Title: Heparan sulfate glucosamine 3-O-sulfotransferase 1 (HS3ST1), Homo sapiens

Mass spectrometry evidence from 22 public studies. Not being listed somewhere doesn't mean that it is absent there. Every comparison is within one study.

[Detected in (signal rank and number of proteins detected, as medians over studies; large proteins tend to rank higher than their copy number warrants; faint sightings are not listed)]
* lens capsule | rank 220 of 700 (2 studies, 180 to 260)
* oral squamous cell carcinoma | rank 870 of 4600 (1 study)
* intestinal organoid monolayers (Homo sapiens with microbial community) | rank 2800 of 6300 (1 study)
* articular chondrocytes | rank 3800 of 7200 (1 study)
* microglia | rank 3900 of 7200 (1 study)
* cortical organoids | rank 3900 of 6100 (1 study)
* Calu-3 cells (Homo sapiens with Severe acute respiratory syndrome coronavirus 2) | rank 4600 of 7400 (1 study)
* NCI-H660 cells | rank 6600 of 9500 (1 study)

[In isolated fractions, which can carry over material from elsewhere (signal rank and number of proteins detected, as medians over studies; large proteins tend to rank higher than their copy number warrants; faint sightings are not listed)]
* COLO 205 cells, extracellular vesicles | rank 260 of 2100 (1 study)
* SUIT-2 cells, culture medium | rank 240 of 1900 (1 study)
* LoVo cells, extracellular vesicles | rank 360 of 2000 (1 study)
* COLO 205 cells, culture medium | rank 390 of 2200 (1 study)
* HCT116 cells, extracellular vesicles | rank 380 of 1800 (1 study)
* MDA-MB-231 cells, culture medium | rank 490 of 3000 (1 study)
* BxPC-3 cells, culture medium | rank 480 of 2600 (1 study)
* HCT116 cells, culture medium | rank 540 of 2400 (2 studies, 540 to 550)
* HT-29 cells, culture medium | rank 580 of 2200 (1 study)
* HT-29 cells, extracellular vesicles | rank 640 of 2300 (1 study)
* LNCaP cells, extracellular vesicles | rank 1000 of 3800 (1 study)

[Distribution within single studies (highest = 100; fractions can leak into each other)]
* fractions of MDA-MB-231 cells: small extracellular vesicles 100, large extracellular vesicles 23, motile vesicles 8, blebbisomes 6

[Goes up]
* term vs second trimester gestation, in extracellular vesicles isolated from human amniotic fluid: 2.5-fold (n=6)
* ancestral SARS-CoV-2 (7 days) vs UV-inactivated ancestral virus, in human Calu-3 lung adenocarcinoma cells: 1.4-fold (n=3)
* ancestral SARS-CoV-2 (7 days) vs not infected, in human Calu-3 lung adenocarcinoma cells: 1.4-fold (n=3)
* alpha variant SARS-CoV-2 (7 days) vs not infected, in human Calu-3 lung adenocarcinoma cells: 1.5-fold (n=3)
* cortical organoids (IDMA medium) vs undifferentiated iPSCs, in 10-week cortical organoids differentiated from human induced pluripotent stem cells vs human induced pluripotent stem cells (UCLiOO017-A-1 line): quantified only in IDMA organoid (n=3)
* cortical organoids (BrainPhys medium) vs undifferentiated iPSCs, in 10-week cortical organoids differentiated from human induced pluripotent stem cells vs human induced pluripotent stem cells (UCLiOO017-A-1 line): quantified only in BrainPhys organoid (n=3)
* IL-1β priming vs unprimed, in conditioned medium of placenta-derived mesenchymal stromal cells from human donors: 2.5-fold (n=3)

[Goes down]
* STM METTL3 inhibitor vs DMSO, in secreted proteins in conditioned medium of cultured human cells: 1.8-fold (n=4)
* JC polyomavirus infection (day 28) vs mock infection, in small extracellular vesicles from the supernatant of human iPSC-derived astrocytes: 2.1-fold (n=4)
* palbociclib (7 days) vs DMSO, in serum-free culture medium of human MDA-MB-231 breast cancer cells: 1.4-fold (n=3)

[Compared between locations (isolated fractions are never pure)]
* supermeres vs extracellular vesicle pellet, 2D culture, in conditioned medium of human DiFi colorectal cancer cells: quantified only in EV pellet 2D (n=3)
* MoVes vs small EVs, in extracellular vesicles from human MDA-MB-231 breast cancer cells: 12-fold lower (n=3)